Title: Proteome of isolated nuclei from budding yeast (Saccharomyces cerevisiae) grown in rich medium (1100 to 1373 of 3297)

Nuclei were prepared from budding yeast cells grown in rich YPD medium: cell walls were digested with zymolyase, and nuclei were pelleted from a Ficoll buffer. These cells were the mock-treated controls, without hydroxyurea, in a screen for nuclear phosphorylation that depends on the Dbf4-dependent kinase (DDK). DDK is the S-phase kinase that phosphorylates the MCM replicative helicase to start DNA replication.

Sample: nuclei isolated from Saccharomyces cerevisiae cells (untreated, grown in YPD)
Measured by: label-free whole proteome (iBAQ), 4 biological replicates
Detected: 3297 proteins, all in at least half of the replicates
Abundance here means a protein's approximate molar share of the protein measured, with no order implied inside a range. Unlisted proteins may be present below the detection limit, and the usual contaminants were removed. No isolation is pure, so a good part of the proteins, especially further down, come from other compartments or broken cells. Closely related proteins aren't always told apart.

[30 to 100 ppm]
AAP1 (Alanine/arginine aminopeptidase); ACB1 (Acyl-CoA-binding protein); ACF2 (Glucan endo-1,3-beta-D-glucosidase 2); ADH6 (NADP-dependent alcohol dehydrogenase 6); AIM10 (Probable proline--tRNA ligase, mitochondrial); AIM24 (Altered inheritance of mitochondria protein 24, mitochondrial); ALG12 (Dol-P-Man:Man(7)GlcNAc(2)-PP-Dol alpha-1,6-mannosyltransferase); ARO2 (Chorismate synthase ARO2); ARP2 (Actin-related protein 2); ARP3 (Actin-related protein 3).
BFR2 (Protein BFR2); BOL2 (BolA-like protein 2); BRE1 (E3 ubiquitin-protein ligase BRE1); BRO1 (Vacuolar-sorting protein BRO1); BUD21 (U3 small nucleolar RNA-associated protein 16); CBP4 (Assembly factor CBP4); CCT5 (T-complex protein 1 subunit epsilon); CCT6 (T-complex protein 1 subunit zeta); CCT7 (T-complex protein 1 subunit eta); CDC28 (Cyclin-dependent kinase 1).
CDC73 (Cell division control protein 73); CEX1 (Cytoplasmic export protein 1); CGR1 (rRNA-processing protein CGR1); CKB1 (Casein kinase II subunit beta); CMC1 (COX assembly mitochondrial protein); CMP2 (Serine/threonine-protein phosphatase 2B catalytic subunit A2); COA3 (Cytochrome c oxidase assembly factor 3, mitochondrial); CPS1 (Carboxypeptidase S); CPT1 (Cholinephosphotransferase 1); CRM1 (Exportin-1).
CRP1 (Cruciform DNA-recognizing protein 1); CSM1 (Monopolin complex subunit CSM1); CYC3 (Holocytochrome-c synthase); CYM1 (Presequence protease, mitochondrial); DDI1 (DNA damage-inducible protein 1); DIC1 (Mitochondrial dicarboxylate transporter); DJP1 (DnaJ-like protein 1); DLD2 (D-2-hydroxyglutarate--pyruvate transhydrogenase DLD2); DPL1 (Sphingosine-1-phosphate lyase); DSK2 (Ubiquitin domain-containing protein DSK2).
DSS4 (Protein DSS4); DUS1 (tRNA-dihydrouridine(16/17) synthase [NAD(P)(+)]); DUT1 (Deoxyuridine 5'-triphosphate nucleotidohydrolase); EMC4 (ER membrane protein complex subunit 4); EMG1 (Ribosomal RNA small subunit methyltransferase NEP1); EMP70 (Transmembrane 9 superfamily member 1); ENP2 (Ribosome biogenesis protein ENP2); ERG12 (Mevalonate kinase); ERG24 (Delta(14)-sterol reductase ERG24); ERV1 (Mitochondrial FAD-linked sulfhydryl oxidase ERV1).
ERV29 (ER-derived vesicles protein ERV29); ERV46 (ER-derived vesicles protein ERV46); EXP1 (ER export of PMA1 protein 1); FCF2 (rRNA-processing protein FCF2); FCP1 (RNA polymerase II subunit A C-terminal domain phosphatase); FET3 (Iron transport multicopper oxidase FET3); FET4 (Low-affinity Fe(2+) transport protein); FKH1 (Fork head protein homolog 1); FMC1 (ATP synthase assembly factor FMC1, mitochondrial); FMP10 (Uncharacterized mitochondrial membrane protein FMP10).
FMP32 (Protein FMP32, mitochondrial); FMP52 (Protein FMP52, mitochondrial); FYV4 (Small ribosomal subunit protein mS41); GBP2 (Serine/arginine (SR)-type shuttling mRNA binding protein GBP2); GCD6 (Translation initiation factor eIF2B subunit epsilon); GEP7 (Genetic interactor of prohibitin 7, mitochondrial); GET2 (Golgi to ER traffic protein 2); GIM4 (Prefoldin subunit 2); GIM5 (Prefoldin subunit 5); GIR2 (Protein GIR2).
GOS1 (Golgi SNAP receptor complex member 1); GPX2 (Glutathione peroxidase-like peroxiredoxin 2); GTT1 (Glutathione S-transferase 1); GTT3 (Glutathione transferase 3); HAM1 (Inosine triphosphate pyrophosphatase); HCA4 (ATP-dependent RNA helicase HCA4); HEF3 (Elongation factor 3B); HGH1 (Protein HGH1); HIS6 (1-(5-phosphoribosyl)-5-[(5-phosphoribosylamino)methylideneamino] imidazole-4-carboxamide isomerase); HOC1 (Putative glycosyltransferase HOC1).
HRP1 (Nuclear polyadenylated RNA-binding protein 4); HXT2 (High-affinity glucose transporter HXT2); IES2 (Ino eighty subunit 2); ISU1 (Iron sulfur cluster assembly protein 1, mitochondrial); ISU2 (Iron sulfur cluster assembly protein 2, mitochondrial); JIP5 (WD repeat-containing protein JIP5); KRE6 (Beta-glucan synthesis-associated protein KRE6); KTI12 (Protein KTI12); LCB2 (Serine palmitoyltransferase 2); LEM3 (Phospholipid-transporting ATPase accessory subunit LEM3).
LHS1 (Heat shock protein 70 homolog LHS1); LSB5 (LAS seventeen-binding protein 5); LSM3 (LSM complex subunit LSM3); LYS9 (Saccharopine dehydrogenase [NADP(+), L-glutamate-forming]); MAK21 (Ribosome biogenesis protein MAK21); MAK5 (ATP-dependent RNA helicase MAK5); MAS2 (Mitochondrial-processing peptidase subunit alpha); MCM3 (DNA replication licensing factor MCM3); MCM4 (DNA replication licensing factor MCM4); MCM5 (Minichromosome maintenance protein 5).
MCM6 (DNA replication licensing factor MCM6); MEX67 (mRNA export factor MEX67); MHF1 (Inner kinetochore subunit MHF1); MHT1 (Homocysteine S-methyltransferase 1); MIA40 (Mitochondrial intermembrane space import and assembly protein 40); MIC26 (MICOS subunit MIC26); MIC27 (MICOS complex subunit MIC27); MIM1 (Mitochondrial import protein 1); MKT1 (Post-transcriptional regulator MKT1); MMS2 (Ubiquitin-conjugating enzyme variant MMS2).
MNN2 (Alpha-1,2-mannosyltransferase MNN2); MNN5 (Alpha-1,2-mannosyltransferase MNN5); MRD1 (Multiple RNA-binding domain-containing protein 1); MRH1 (Protein MRH1); MRH4 (ATP-dependent RNA helicase MRH4, mitochondrial); MRI1 (Methylthioribose-1-phosphate isomerase); MRP13 (Small ribosomal subunit protein mS27); MRPL49 (Large ribosomal subunit protein bL21m); MRPS16 (Small ribosomal subunit protein bS16m); MRPS18 (Small ribosomal subunit protein uS11m).
MRPS35 (Small ribosomal subunit protein mS45); MRX12 (MIOREX complex component 12); MSC6 (Meiotic sister-chromatid recombination protein 6, mitochondrial); MSH2 (DNA mismatch repair protein MSH2); MSS51 (Protein MSS51, mitochondrial); MTC3 (Maintenance of telomere capping protein 3, mitochondrial); MTF2 (Mitochondrial translation factor 2); MTQ2 (eRF1 methyltransferase catalytic subunit MTQ2); MXR1 (Peptide methionine sulfoxide reductase); NAB3 (Nuclear polyadenylated RNA-binding protein 3).
NAN1 (NET1-associated nuclear protein 1); NDC1 (Nucleoporin NDC1); NIF3 (NGG1-interacting factor 3); NIT3 (Omega-amidase NIT3); NNT1 (Protein N-terminal and lysine N-methyltransferase EFM7); NOC2 (Nucleolar complex protein 2); NOC3 (Nucleolar complex-associated protein 3); NOP12 (Nucleolar protein 12); NOT5 (General negative regulator of transcription subunit 5); NPA3 (GPN-loop GTPase 1).
NUP82 (Nucleoporin NUP82); ODC2 (Mitochondrial 2-oxodicarboxylate carrier 2); OSH6 (Oxysterol-binding protein homolog 6); PAC10 (Prefoldin subunit 3); PBN1 (Protein PBN1); PBP1 (PAB1-binding protein 1); PBY1 (Probable tubulin--tyrosine ligase PBY1); PCM1 (Phosphoacetylglucosamine mutase); PDX3 (Pyridoxamine 5'-phosphate oxidase); PET117 (Protein PET117, mitochondrial).
PFY1 (Profilin); PHO2 (Regulatory protein PHO2); PMT4 (Dolichyl-phosphate-mannose--protein mannosyltransferase 4); POL30 (Proliferating cell nuclear antigen); POL5 (rDNA transcriptional regulator POL5); PPH21 (Serine/threonine-protein phosphatase PP2A-1 catalytic subunit); PRB1 (Cerevisin); PRC1 (Carboxypeptidase Y); PRE10 (Probable proteasome subunit alpha type-7); PRE3 (Proteasome subunit beta type-1).
PRO3 (Pyrroline-5-carboxylate reductase); PRS5 (Ribose-phosphate pyrophosphokinase 5); PSD1 (Phosphatidylserine decarboxylase proenzyme 1, mitochondrial); PTC7 (Protein phosphatase 2C homolog 7, mitochondrial); PTR2 (Peptide transporter PTR2); PUP3 (Proteasome subunit beta type-3); PYC2 (Pyruvate carboxylase 2); RAD23 (UV excision repair protein RAD23); RAF1 (Trans-acting factor D); RAS1 (Ras-like protein 1).
RBG1 (Ribosome-interacting GTPase 1); RDL1 (Thiosulfate:glutathione sulfurtransferase); REH1 (Cytoplasmic 60S subunit biogenesis factor REH1); RET2 (Coatomer subunit delta); RFC4 (Replication factor C subunit 4); RFS1 (Protein RFS1); RIX7 (Ribosome biogenesis ATPase RIX7); RKI1 (Ribose-5-phosphate isomerase); RMT2 (Protein arginine N-methyltransferase 2); RPC11 (DNA-directed RNA polymerase III subunit RPC10).
RPC31 (DNA-directed RNA polymerase III subunit RPC7); RPC82 (DNA-directed RNA polymerase III subunit RPC3); RPF2 (Ribosome biogenesis protein RPF2); RPL8A (Large ribosomal subunit protein eL8A); RPN7 (26S proteasome regulatory subunit RPN7); RRP1 (Ribosomal RNA-processing protein 1); RRP12 (Ribosomal RNA-processing protein 12); RRP14 (Ribosomal RNA-processing protein 14); RRP17 (Ribosomal RNA-processing protein 17); RRP3 (ATP-dependent rRNA helicase RRP3).
RRP9 (Ribosomal RNA-processing protein 9); RSC9 (Chromatin structure-remodeling complex subunit RSC9); RSM10 (Small ribosomal subunit protein uS10m); RSM24 (Small ribosomal subunit protein mS35); RSM28 (Small ribosomal subunit protein mS46); RSM7 (Small ribosomal subunit protein uS7m); RSN1 (Uncharacterized protein RSN1); SAM35 (Sorting assembly machinery 35 kDa subunit); SAS10 (Something about silencing protein 10); SCD6 (Protein SCD6).
SCL1 (Proteasome subunit alpha type-1); SDH3 (Succinate dehydrogenase [ubiquinone] cytochrome b subunit, mitochondrial); SDH5 (Succinate dehydrogenase assembly factor 2, mitochondrial); SEC18 (Vesicular-fusion protein SEC18); SEC24 (Protein transport protein SEC24); SEC26 (Coatomer subunit beta); SEC27 (Coatomer subunit beta'); SFB3 (SED5-binding protein 3); SKN7 (Transcription factor SKN7); SKP1 (Suppressor of kinetochore protein 1).
SMC1 (Structural maintenance of chromosomes protein 1); SMT3 (Ubiquitin-like protein SMT3); SMX3 (Small nuclear ribonucleoprotein F); SPC2 (Signal peptidase complex subunit 2); SPT15 (TATA-box-binding protein); SPT4 (Transcription elongation factor SPT4); SPT5 (Transcription elongation factor SPT5); SRP54 (Signal recognition particle subunit SRP54); SSA4 (Heat shock protein SSA4); STB3 (Protein STB3).
STE18 (Guanine nucleotide-binding protein subunit gamma); STE4 (Guanine nucleotide-binding protein subunit beta); SUB1 (RNA polymerase II transcriptional coactivator SUB1); SUR2 (Sphingolipid C4-hydroxylase SUR2); TAF12 (SAGA complex/transcription factor TFIID complex subunit TAF12); TAF5 (SAGA complex/transcription factor TFIID complex subunit TAF5); TAF6 (SAGA complex/transcription factor TFIID complex subunit TAF6); TCB1 (Tricalbin-1); THI80 (Thiamine pyrophosphokinase); TIM17 (Mitochondrial import inner membrane translocase subunit TIM17).
TMA22 (Translation machinery-associated protein 22); TOF2 (Topoisomerase 1-associated factor 2); TOS1 (Probable circularly permuted 1,3-beta-glucanase TOS1); TPS1 (Alpha,alpha-trehalose-phosphate synthase [UDP-forming] 56 kDa subunit); TRR1 (Thioredoxin reductase 1); TRX3 (Thioredoxin-3, mitochondrial); TSR4 (20S rRNA accumulation protein 4); UBA4 (Adenylyltransferase and sulfurtransferase UBA4); URA4 (Dihydroorotase); UTP13 (U3 small nucleolar RNA-associated protein 13).
UTP14 (U3 small nucleolar RNA-associated protein 14); UTP5 (U3 small nucleolar RNA-associated protein 5); UTP7 (U3 small nucleolar RNA-associated protein 7); UTR2 (Congo red hypersensitive protein 2); VHR1 (Transcription factor VHR1); VMA3 (V-type proton ATPase subunit c); VOA1 (V0 assembly protein 1); VPH2 (Vacuolar ATPase assembly integral membrane protein VPH2); VPS21 (Vacuolar protein sorting-associated protein 21); VPS25 (Vacuolar protein-sorting-associated protein 25).
VPS28 (Vacuolar protein sorting-associated protein 28); VPS72 (Vacuolar protein sorting-associated protein 72); VTC4 (Vacuolar transporter chaperone complex subunit 4); YAR1 (Ankyrin repeat-containing protein YAR1); YBL028C (UPF0642 protein YBL028C); YBR056W (Uncharacterized glycosyl hydrolase YBR056W); YCK2 (Casein kinase I homolog 2); YCR016W (Uncharacterized protein YCR016W); YCR051W (Ankyrin repeat-containing protein YCR051W); YET1 (Endoplasmic reticulum transmembrane protein 1).
YGL041W-A (Uncharacterized protein YGL041W-A, mitochondrial); YJR085C (TMEM14 protein homolog YJR085C); YJU3 (Monoglyceride lipase); YKE2 (Prefoldin subunit 6); YLR126C (Putative glutamine amidotransferase YLR126C); YME2 (Mitochondrial escape protein 2); YMR178W (Uncharacterized protein YMR178W); YMR31 (Alpha-ketoglutarate dehydrogenase subunit 4, mitochondrial); YNL208W (Uncharacterized protein YNL208W); YOL098C (Uncharacterized protein YOL098C).
YPK1 (Serine/threonine-protein kinase YPK1); YSA1 (ADP-ribose pyrophosphatase); ZRC1 (Vacuolar zinc transporter ZRC1); ZWF1 (Glucose-6-phosphate 1-dehydrogenase).